Branched-chain amino acid permease BrnQ (brnQ), Escherichia coli

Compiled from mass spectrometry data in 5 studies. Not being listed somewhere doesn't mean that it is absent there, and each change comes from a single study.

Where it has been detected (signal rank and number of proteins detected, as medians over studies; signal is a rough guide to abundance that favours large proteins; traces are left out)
cultured cells  rank 1200 of 2400 (3 studies, 1200 to 1400)

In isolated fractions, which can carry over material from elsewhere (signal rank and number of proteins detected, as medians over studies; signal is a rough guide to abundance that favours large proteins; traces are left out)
cultured cells, membrane vesicles, gradient fraction 4  rank 450 of 2000 (1 study)
cultured cells, membrane vesicles, gradient fraction 3  rank 450 of 1600 (1 study)
cultured cells, membrane vesicles, gradient fraction 5  rank 540 of 2000 (1 study)

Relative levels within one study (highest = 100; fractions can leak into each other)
fractions of cultured cells: membrane vesicles, gradient fraction 4 100, membrane vesicles, gradient fraction 3 82, membrane vesicles, gradient fraction 5 74, membrane vesicles, gradient fraction 2 66, down to membrane vesicles 30

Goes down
nitroxoline-resistant mutant M1 vs wild type — Escherichia coli ATCC 25922 grown to early stationary phase in Mueller-Hinton broth — 2.9× (n=4)
tolC ybjP double deletion vs wild type, exponential phase — Escherichia coli BW25113 cells grown in Mueller Hinton broth, exponential phase — 1.6× (n=3)